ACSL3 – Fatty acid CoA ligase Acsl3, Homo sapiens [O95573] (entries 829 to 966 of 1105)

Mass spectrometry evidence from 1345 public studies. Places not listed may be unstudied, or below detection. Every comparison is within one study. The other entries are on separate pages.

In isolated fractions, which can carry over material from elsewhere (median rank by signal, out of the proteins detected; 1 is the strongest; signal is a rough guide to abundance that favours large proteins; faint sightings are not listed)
NBL-S cells, plasma membrane [#460 of 4800 (1 study)]
cerebral cortex, microvessels [#520 of 6100 (1 study)]
HEK293T cells, mitochondria [#350 of 2800 (2 studies, 180 to 530)]
kidney organoids, cellular fraction [#440 of 4100 (1 study)]
glioblastoma cells, mitochondria-associated membranes [#640 of 7500 (1 study)]
HCT116 cells, cytoplasm [#380 of 2700 (1 study)]
T47D cells, mitochondria [#340 of 2100 (1 study)]
Ewing sarcoma xenograft tumors, plasma membrane (Homo sapiens with Mus musculus) [#320 of 1800 (1 study)]
16HBE14o- cells, microvesicles [#500 of 3800 (1 study)]
virions (Human betaherpesvirus 5 with Homo sapiens) [#340 of 1800 (1 study)]
HCT116 cells, nucleus [#480 of 3500 (3 studies, 380 to 500)]
NCI-H358 cells in decellularized lung scaffold, extracellular matrix extract (Homo sapiens with Rattus norvegicus) [#440 of 3000 (1 study)]
BEAS-2B cells, cytoplasm [#510 of 3800 (1 study)]
angular gyrus, Sarkosyl-soluble fraction [#530 of 4000 (1 study)]
K562 cells, NP-40-soluble fraction [#640 of 5400 (1 study)]
engineered vascular tissue, ECM-enriched extract (guanidine) [#780 of 7800 (1 study)]
U2OS cells, nucleus [#490 of 3100 (1 study)]
U2OS cells, SDS-insoluble fraction [#280 of 1000 (1 study)]
iPSC-derived cardiac fibroblast matrix, decellularized extracellular matrix [#680 of 5700 (1 study)]
ARPE-19 cells, late endosomes [#450 of 2400 (1 study)]
Kelly cells, plasma membrane [#540 of 3400 (1 study)]
fetal cortex cerebroids, insoluble extracellular matrix fraction [#470 of 2500 (1 study)]
MDA-MB-231 cells, membranes [#640 of 4300 (1 study)]
IMR-5 cells, plasma membrane [#660 of 4500 (1 study)]
engineered vascular tissue, soluble extract [#900 of 8100 (1 study)]
U2OS cells, mitochondrial membranes [#600 of 3600 (1 study)]
NGP cells, plasma membrane [#760 of 5500 (1 study)]
SH-SY5Y cells, plasma membrane [#700 of 4600 (1 study)]
neuroblastoma xenograft, plasma membrane [#690 of 4300 (1 study)]
BEAS-2B cells, nucleus [#640 of 3600 (1 study)]
HEK293 cells, soluble fraction [#700 of 4300 (1 study)]
HEK293T cells, extracellular vesicles [#710 of 4200 (1 study)]
fibroblasts, mitochondria [#550 of 2300 (1 study)]
MDA-MB-231 cells, nucleus [#780 of 4600 (1 study)]
angular gyrus, sarkosyl-insoluble fraction [#990 of 7500 (1 study)]
induced pluripotent stem cells, mitochondria-enriched membranes [#660 of 3300 (1 study)]
kidney organoids, extracellular matrix [#690 of 3500 (1 study)]
retina, RIPA buffer extract [#800 of 4600 (1 study)]
T128 cells, cell surface [#630 of 2800 (1 study)]
U2OS cells, mitochondria-enriched membranes [#740 of 3900 (1 study)]
glomerulus, cellular fraction [#570 of 2300 (1 study)]
HEK293T cells, lysosomes [#610 of 2600 (1 study)]
MOLM-13 cells, mitochondria [#550 of 2100 (1 study)]
ARH-77 cells, cell surface [#610 of 2500 (1 study)]
H1299 cells, nuclear inclusions [#720 of 3300 (1 study)]
K562 cells, lysosomes [#760 of 3700 (1 study)]
iPSC-derived motor neurons, synaptosomes [#730 of 3300 (1 study)]
K562 cells, lysosomal insoluble fraction [#760 of 3600 (1 study)]
IMR-90 cells, insoluble fraction [#1100 of 7300 (1 study)]
foreskin fibroblasts, cytoplasm [#990 of 5900 (1 study)]
spinal cord, synaptoneurosomes [#970 of 5500 (1 study)]
AMO-1 cells, cell surface [#670 of 2600 (1 study)]
vascular smooth muscle cells, extracellular vesicles [#840 of 3900 (1 study)]
HEK293F cells, microsomes [#810 of 3500 (1 study)]
LAPC-4 cells, extracellular vesicles [#1000 of 5600 (1 study)]
RPMI 8226 cells, cell surface [#820 of 3400 (1 study)]
ARPE-19 cells, early endosomes [#750 of 2600 (1 study)]
PC-3 cells, extracellular vesicles [#890 of 3600 (1 study)]
16HBE14o- cells, microvesicles (Homo sapiens with Mycobacteroides abscessus) [#1000 of 4500 (1 study)]
liver, microsomes [#1000 of 3800 (1 study)]
cerebral cortex, synaptoneurosomes [#1300 of 5400 (1 study)]
HEK293F cells, cytoplasm [#1300 of 5700 (1 study)]
brain white matter, myelin [#1200 of 4600 (1 study)]

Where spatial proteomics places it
endoplasmic reticulum [Flp-In 293 cells, MRC-5 cells, fibroblasts, HFFF2 cells, U2OS cells, liver, HEK293 cells, SGBS adipocytes, THP-1 cells, iNeurons, CFBE41o- cells, A549 cells]

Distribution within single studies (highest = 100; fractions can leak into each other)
pleura cancer cell lines 100, skin cancer cell lines 96, upper aerodigestive tract cancer cell lines 90, biliary tract cancer cell lines 86, down to haematopoietic and lymphoid cancer cell lines 25
hCMEC/D3 cells crude membranes 100, hCMEC/D3 cells plasma membrane 81, HBMEC/ciB cells crude membranes 62, HBMEC/ciB cells plasma membrane 45
SK-BR-3 cells 100, HCC1569 cells 80, HCC1187 cells 80, HCC70 cells 70, down to MCF7 cells 35
HCC1419 cells 100, HCC1143 cells 56, HCC38 cells 52, BT-20 cells 34, down to MCF7 cells 25
induced pluripotent stem cells 100, cortical neurons 79, neural progenitor cells 33
embryonic stem cells 100, foreskin fibroblasts 73, embryoid bodies 58
SET-2 cells 100, HL-60 cells 100, THP-1 cells 99, HEL92.1.7 cells 99, down to ME-1 cells 26
G-361 cells 100, SK-MEL-3 cells 59, SH-4 cells 56, A375 cells 55, down to RPMI-7951 cells 44
MOLT-4 cells 100, BE-13 cells 80, HPB-ALL cells 76, 697 cells 68, down to ALL-SIL cells 37
SU.86.86 cells 100, KYSE-270 cells 34, COR-L24 cells 27, TT cells 23
fractions of trophectoderm stem cells: nanovesicles 100, whole 34, extracellular vesicles 17
CAL-33 cells 100, SK-N-AS cells 60, HEK293T cells 47, Jurkat cells 32
Hep3B cells 100, Huh7 cells 92, PLC/PRF/5 cells 55, HepG2 cells 53, down to HuH-6 cells 21
SK-MEL-2 cells 100, SK-MEL-147 cells 68, K562 cells 61, NCI-H2030 cells 55, down to MCF7 cells 26
HPAC cells 100, SW1990 cells 79, AsPC-1 cells 73, MIA PaCa-2 cells 36, down to PANC-1 cells 19
Hep3B cells 100, Huh7 cells 91, PLC/PRF/5 cells 55, HepG2 cells 53, down to PH5CH-LTm cells 21
SK-OV-3 cells 100, CaOV3 cells 86, A2780 cells 74, KURAMOCHI cells 61, down to OVSAHO cells 46
MCF10A cells 100, MDA-MB-231 cells 32, BT-549 cells 27
fractions of HEK293T cells: REEP5-positive ER membrane vesicles 100, microsomes 19, whole 11
fractions of HEK293T cells: SEC61b-positive ER membrane vesicles 100, microsomes 19, whole 8
fractions of MDA-MB-231 cells: blebbisomes 100, motile vesicles 53, large extracellular vesicles 51, small extracellular vesicles 15

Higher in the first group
human 1BR3-hTERT immortalized fibroblasts | 6 Gy irradiation (48 h) vs untreated, in PBRM1 knockout cells | 1.5-fold (n=2)
human A1847 ovarian cancer cells | dBET6-resistant vs parental | 1.6-fold (n=4)
human A375 melanoma cells | CR-1-31-B (10 nM, 36 h) vs DMSO | 1.8-fold (n=4)
human A549 lung carcinoma cells (lysate) | actinomycin D + nutlin-3a vs untreated | 1.7-fold (n=3)
extracellular vesicles isolated from human amniotic fluid | term vs second trimester gestation | 1.6-fold (n=6)
differentiated polarized monolayers of human ARPE-19 cells | LPS (24 h) vs untreated | 1.3-fold (n=3)
human ASC/TERT1 adipose-derived mesenchymal stem cells carrying an empty vector | osteogenic induction for 14 days vs growth medium (day 0), mock control cells | 1.6-fold (n=3)
human BT474 breast cancer cells | 20 µM E2 vs untreated | 1.8-fold (n=4)
human C3A hepatocellular carcinoma cells | 3D culture vs 2D culture | 1.8-fold (n=3)
extracellular vesicles isolated from the interstitium of human colon tissue | colon tumour vs non-tumour mucosa | 1.8-fold (n=10)
differentiated epithelial cells of human colon organoids grown in vitro vs stem cells of human colon organoids grown in vitro | differentiated cells vs stem cells | 1.7-fold (n=3)
colorectal carcinoma tissue vs colorectal adenoma tissue | colorectal cancer vs adenoma | 1.5-fold (n=30)
primary human coronary artery endothelial cells cultured for 7 days | 1% O2 vs 20% O2 for 7 days | 1.9-fold (n=5)
cortical neurons differentiated from human induced pluripotent stem cells vs neural progenitor cells differentiated from human induced pluripotent stem cells | neurons vs neural progenitor cells | 2.3-fold (n=6)
cultured human cells (FamC set) | Torin plus ATR inhibitor vs Torin alone | 1.4-fold (n=4)
cultured human cells (FamB set) | Torin plus ATR inhibitor vs Torin alone | 1.3-fold (n=4)
cultured human cells | STM METTL3 inhibitor vs DMSO | 1.9-fold (n=4)
normal human dermal fibroblasts cultured in vitro | conversion into adipocyte-like cells vs non-converted fibroblasts | 2.2-fold (n=6)
adipocytes differentiated in culture from stromal vascular fraction cells of human subcutaneous adipose tissue | rosiglitazone vs solvent control | 2.5-fold (n=7)
esophageal biopsies from people | active eosinophilic esophagitis vs controls without active disease | 1.9-fold (n=15)
microdissected parenchymal regions of pancreas from pancreatic ductal adenocarcinoma patients | neoplastic parenchyma vs histologically healthy acinar parenchyma | 2-fold (n=9)
human gingival fibroblasts cultured in vitro | HSV-1 infection 36 h vs 0 h | 1.9-fold (n=3)
human gingival fibroblasts cultured in vitro | HSV-1 infection 48 h vs 0 h | 1.8-fold (n=3)
human gingival fibroblasts cultured in vitro | HSV-1 infection 72 h vs 0 h | 1.9-fold (n=3)
patient-derived GNS166 glioma stem cells | 5 µM DDI199 (48 h) vs untreated | 2.1-fold (n=3)
patient-derived GNS166 glioma stem cells cultured as adherent neural stem cell cultures | 5 µM FRB44 vs untreated | 1.7-fold (n=4)
patient-derived GNS166 glioma stem cells cultured as adherent neural stem cell cultures | 5 µM FRB56 vs untreated | 1.9-fold (n=4)
human HCT116 cells with auxin-inducible degron-tagged UPF1 | auxin-induced UPF1 depletion (18 h) vs DMSO | 1.5-fold (n=5)
human HEK293T cells | MG132 vs DMSO in complete medium | 1.8-fold (n=4)
human HEK293T cells | MG132 vs DMSO in cysteine-free medium | 2.4-fold (n=4)
CD34-positive hematopoietic stem cells from mobilized peripheral blood of healthy donors, expanded in vitro | 14 days on 2D polystyrene vs day 0 | 2.1-fold (n=4)
CD34-positive hematopoietic stem cells from mobilized peripheral blood of healthy donors, expanded in vitro | 14 days on 3D PDMS scaffolds vs day 0 | 2.3-fold (n=4)
immature hepatocytes (day 16 of differentiation) derived from human embryonic stem cells | HNF4A DNA-binding domain deletion vs wild type, at day 16 | 1.7-fold (n=4)
3D spheroids of primary human hepatocytes | serum-free substitute vs fetal bovine serum at seeding, 1 week culture | 1.6-fold (n=4)
human HFF-1 foreskin fibroblasts | HCMV infection (72 h) vs mock, in wild-type cells | 1.6-fold (n=4)
human HFF-1 foreskin fibroblasts | HCMV infection (72 h) vs mock, in ZAP knockout cells | 1.6-fold (n=4)
human HL-60 acute myeloid leukemia cells | venetoclax-azacitidine resistant subline vs parental | 1.5-fold (n=4)
proliferative early-passage human IMR90 lung fibroblasts | serum starvation (0.01% FBS, 1 day) vs complete medium | 2.8-fold (n=3)
human iPSC-derived NGN2-induced glial-free excitatory neurons (igNeurons) differentiated from iPSCs | day 40 neurons vs undifferentiated iPSCs | 1.7-fold (n=3)
small extracellular vesicles from the supernatant of human iPSC-derived astrocytes | JC polyomavirus infection (day 14) vs mock infection | 1.8-fold (n=4)
small extracellular vesicles from the supernatant of human iPSC-derived astrocytes | JC polyomavirus infection (day 21) vs mock infection | 2-fold (n=4)
human induced pluripotent stem cells differentiated into keratinocytes in culture | day 17 of differentiation vs day 0 | 2.2-fold (n=5)
human Ff-I01 iPSCs differentiated into hepatocyte-like cells in 2D culture | day 4 of differentiation vs day 0 iPSCs | 1.8-fold (n=2)
human Ff-I01 iPSCs differentiated into hepatocyte-like cells in 2D culture | day 7 of differentiation vs day 0 iPSCs | 1.9-fold (n=3)
human Ff-I01 iPSCs differentiated into hepatocyte-like cells in 2D culture | day 9 of differentiation vs day 0 iPSCs | 1.8-fold (n=3)
human Ff-I01 iPSCs differentiated into hepatocyte-like cells in 2D culture | day 11 of differentiation vs day 0 iPSCs | 1.9-fold (n=3); this study has 3 more such comparisons
lysosomes isolated by Lyso-IP from human K562 CRISPRi cells (total lysosomal extract) | ATP6V1E1 knockdown vs non-targeting control | 1.4-fold (n=3)
immortalized human KM155C25 skeletal muscle satellite cells | differentiation day 3 (72 h) vs proliferating myoblasts (day -1) | 1.6-fold (n=3)
immortalized human KM155C25 skeletal muscle satellite cells | differentiation day 4 (96 h) vs proliferating myoblasts (day -1) | 2.2-fold (n=3)
liver tissue from patients with hepatocellular carcinoma | hepatocellular carcinoma tumor vs adjacent non-tumor tissue | 1.5-fold (n=124)
formalin-fixed paraffin-embedded liver tissue from patients with hepatocellular carcinoma | lymphocyte-rich hepatocellular carcinoma vs adjacent normal tissue | 1.5-fold (n=13)
human LNCaP cells grown in charcoal-stripped serum medium | 10 nM R1881 vs ethanol vehicle | 8.4-fold (n=3)
membrane proteins from human lung adenocarcinoma cell lines | CL1-5 cell line vs CL1-0 cell line | 1.6-fold (n=3)